Compounds identified in culture supernatant of the cyanobacterium Synechococcus elongatus PCC 7942

Synechococcus elongatus PCC 7942 is a unicellular freshwater cyanobacterium that is widely used as a model for photosynthesis and the circadian clock. It was grown in shaking flasks, and the cell-free supernatant was concentrated by solid-phase extraction. The extract was analysed by LC-MS/MS, with compounds named from library matches.

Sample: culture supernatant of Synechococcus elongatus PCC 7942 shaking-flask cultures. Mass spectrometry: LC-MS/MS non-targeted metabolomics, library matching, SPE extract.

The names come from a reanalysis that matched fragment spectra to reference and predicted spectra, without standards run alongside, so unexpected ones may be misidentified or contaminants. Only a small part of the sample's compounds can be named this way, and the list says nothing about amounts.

- 2-(3-Carboxypropanoylamino)-3-indol-3-ylpropanoic acid
- 5'-Methylthioinosine
- Arginine
- Dihydroactinidiolide
- Glu-Tyr
- Loliolide
- Lumichrome
- N,N'-Diacetylputrescine
- N6-Threonylcarbamoyladenosine
- Phenylalanyl-tryptophan

5'-Methylthioinosine is related to methylthioadenosine, a by-product of polyamine synthesis. N6-threonylcarbamoyladenosine comes from transfer RNA, which suggests that nucleic acid breakdown products reach the medium. Both of these, together with arginine and two dipeptides, may partly reflect leakage from cells or cell lysis.